## Homo sapiens HCN2 Potassium/sodium hyperpolarization-activated cyclic nucleotide-gated channel 2

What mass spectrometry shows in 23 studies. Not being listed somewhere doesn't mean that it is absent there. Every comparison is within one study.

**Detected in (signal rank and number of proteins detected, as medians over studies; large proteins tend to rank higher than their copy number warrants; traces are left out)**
- CA1 region of hippocampus; no. 50 of 5300 (1 study)
- mature monocyte-derived dendritic cells; no. 1300 of 3800 (1 study)
- substantia nigra; no. 1500 of 5000 (2 studies, 1100 to 1800)
- hippocampus; no. 1400 of 4700 (2 studies, 84 to 2800)
- monocyte-derived mature dendritic cells; no. 1400 of 3900 (1 study)
- mature monocyte-derived dendritic cells (Homo sapiens with human herpesvirus 1); no. 1500 of 3800 (1 study)
- monocyte-derived mature dendritic cells (Homo sapiens with Human alphaherpesvirus 1); no. 1600 of 3900 (1 study)
- premotor cortex; no. 1600 of 3700 (1 study)
- monocyte-derived mature dendritic cells (Homo sapiens with Human alphaherpesvirus 2); no. 1600 of 3900 (1 study)
- mature monocyte-derived dendritic cells (Homo sapiens with human herpesvirus 2); no. 1600 of 3800 (1 study)
- motor cortex; no. 1700 of 3000 (1 study)
- white matter; no. 2400 of 5200 (2 studies, 2300 to 2500)
- prefrontal cortex; no. 3500 of 8500 (1 study)
- brainstem; no. 2500 of 4000 (1 study)
- frontal cortex; no. 2900 of 5500 (2 studies, 2800 to 3000)
- perirhinal cortex; no. 3200 of 4900 (1 study)
- temporal cortex; no. 3700 of 5300 (1 study)

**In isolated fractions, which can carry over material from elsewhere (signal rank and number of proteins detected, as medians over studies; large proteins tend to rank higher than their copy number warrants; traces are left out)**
- brain white matter, myelin; no. 440 of 4600 (1 study)

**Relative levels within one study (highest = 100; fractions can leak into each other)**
- fractions of HEK293T cells: REEP5-positive ER membrane vesicles 100, microsomes 12, whole 6

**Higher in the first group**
- Ngn2-induced neurons (18 days) vs hiPSCs — human hiPSC-derived Ngn2-induced neurons vs human hiPSCs — 12× (n=2)
- day 60 vs day 5 of maturation, wild type — human iPSC-derived cardiomyocytes — 4.6× (n=3)
- day 21 of neuronal differentiation vs undifferentiated iPSCs — human KOLF2.1J iPSCs differentiated into neurons in culture — quantified only in day 21 (n=5)

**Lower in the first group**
- Torin2 (24 h) vs DMSO — human HMC3 microglial cells — 6.6× (n=3)
- ALKAL2 (24 h) vs untreated — human NB1 neuroblastoma cells — 1.6× (n=2)

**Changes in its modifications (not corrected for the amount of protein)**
- S754 phosphorylation (Q9UL51): HBSS starvation (1 h) vs fed DMEM — human A549 cells — 1.9× lower (n=6)
- S754 phosphorylation (Q9UL51): 10% serum (10 min) vs untreated — human cardiac myocytes (HCM) in culture — 6.1× lower (n=4)
- S754 phosphorylation (Q9UL51): 10% serum (10 min) vs untreated — human ML-1 cells — 4× lower (n=4)